**Liver metabolites after alpha-ketoglutarate injection in old male C57BL/6J mice**

Old male C57BL/6J mice (about 18 months) received an intraperitoneal injection of alpha-ketoglutarate (10 mg/kg) or PBS, and their livers were collected 3 hours later. Alpha-ketoglutarate is a TCA cycle intermediate and a cofactor for dioxygenases such as collagen prolyl hydroxylases. Long-term supplementation with it has been linked to longer healthspan in mice. Metabolites were measured by targeted LC-MS/MS in negative ion mode.

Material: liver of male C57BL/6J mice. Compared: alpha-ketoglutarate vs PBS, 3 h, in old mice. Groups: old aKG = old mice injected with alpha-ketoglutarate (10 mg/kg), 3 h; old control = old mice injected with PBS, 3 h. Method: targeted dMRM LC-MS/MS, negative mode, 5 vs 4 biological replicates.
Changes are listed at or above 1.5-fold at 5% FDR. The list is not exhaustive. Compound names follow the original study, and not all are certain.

Of 100 compounds tested, 1 was higher and none lower in “old aKG” than in “old control”.

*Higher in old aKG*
4-Hydroxyglutamic acid	5.4-fold, 5/5 agree

4-Hydroxyglutamic acid is 5.4-fold higher after alpha-ketoglutarate. It is an intermediate in the breakdown of hydroxyproline, and it is interconverted with its keto acid by a transamination that uses the alpha-ketoglutarate/glutamate pair.